Transferrin receptor protein 1 (Tfrc), Cavia porcellus

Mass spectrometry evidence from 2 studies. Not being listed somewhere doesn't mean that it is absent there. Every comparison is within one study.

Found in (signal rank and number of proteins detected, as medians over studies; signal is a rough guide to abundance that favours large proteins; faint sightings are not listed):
• retina; rank 790 of 6600 (1 study)
• sclera; rank 1200 of 6100 (1 study)
• choroid; rank 1400 of 6700 (1 study)

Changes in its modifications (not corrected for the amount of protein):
• S34 phosphorylation (XP_005006822.1): left ventricle free wall of guinea pig hearts; aortic constriction plus isoproterenol heart failure vs sham control: 2× higher (n=4)